Saccharomyces cerevisiae SKO1 CRE-binding bZIP protein SKO1

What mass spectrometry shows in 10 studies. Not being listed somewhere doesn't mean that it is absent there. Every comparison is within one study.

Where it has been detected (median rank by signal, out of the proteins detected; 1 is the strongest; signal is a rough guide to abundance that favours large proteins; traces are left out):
- cultured cells — no. 2300 of 3800 (4 studies, 1500 to 3300)

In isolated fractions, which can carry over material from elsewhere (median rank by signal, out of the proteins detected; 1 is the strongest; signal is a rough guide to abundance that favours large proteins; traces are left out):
- cultured cells, chromatin — no. 930 of 4300 (2 studies, 790 to 1100)

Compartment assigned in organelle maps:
- nucleus — yeast cells

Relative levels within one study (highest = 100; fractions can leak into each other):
- fractions of cultured cells: 30 kDa filter retentate 100, 50 kDa filter retentate 74, 100 kDa filter retentate 36

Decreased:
- Zeocin vs untreated, in wild-type cells — chromatin fraction of alpha-factor G1-arrested Saccharomyces cerevisiae cells — 3.8-fold (n=3)

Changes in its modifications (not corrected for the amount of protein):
- S108 phosphorylation (Q02100): starvation vs exponential growth — Saccharomyces cerevisiae BY4741 cells — 15-fold lower (n=2)
- S384 phosphorylation (Q02100): nitrogen starvation vs exponential growth, wild type — Saccharomyces cerevisiae wild-type cells grown in synthetic dextrose complete medium — 2-fold lower (n=6)
- S399 phosphorylation (Q02100): PKA inhibitor vs untreated, in exponential growth — Saccharomyces cerevisiae cells grown in SD medium — 7.2-fold lower (n=3)
- S399 phosphorylation (Q02100): heat shock vs exponential growth, both untreated — Saccharomyces cerevisiae cells grown in SD medium — 3.1-fold lower (n=3)
- S399 phosphorylation (Q02100): starvation vs exponential growth — Saccharomyces cerevisiae BY4741 cells — 3.8-fold higher (n=2)
- S50 phosphorylation (Q02100): nitrogen starvation vs exponential growth, wild type — Saccharomyces cerevisiae wild-type cells grown in synthetic dextrose complete medium — 2.4-fold higher (n=6)
- S558 phosphorylation (Q02100): 8 days of starvation vs exponential growth, both untreated — Saccharomyces cerevisiae cells grown in SD medium — quantified only in exponential untreated (n=3)
- S558 phosphorylation (Q02100): heat shock vs exponential growth, both untreated — Saccharomyces cerevisiae cells grown in SD medium — 1.9-fold lower (n=3)
- S94 phosphorylation (Q02100): nocodazole mitotic arrest (90 min) vs early S-phase (30 min) after release from G1 — W303 Saccharomyces cerevisiae cells synchronized in G1 with alpha factor and released — 1.9-fold lower (n=3)
- S94 phosphorylation (Q02100): starvation vs exponential growth — Saccharomyces cerevisiae BY4741 cells — 2.7-fold lower (n=2)
- T113 phosphorylation (Q02100): starvation vs exponential growth — Saccharomyces cerevisiae BY4741 cells — 12-fold lower (n=2)
- T215 phosphorylation (Q02100): nitrogen starvation vs exponential growth, wild type — Saccharomyces cerevisiae wild-type cells grown in synthetic dextrose complete medium — 1.9-fold lower (n=6)
- T226 phosphorylation (Q02100): nitrogen starvation vs exponential growth, wild type — Saccharomyces cerevisiae wild-type cells grown in synthetic dextrose complete medium — 2.6-fold lower (n=6)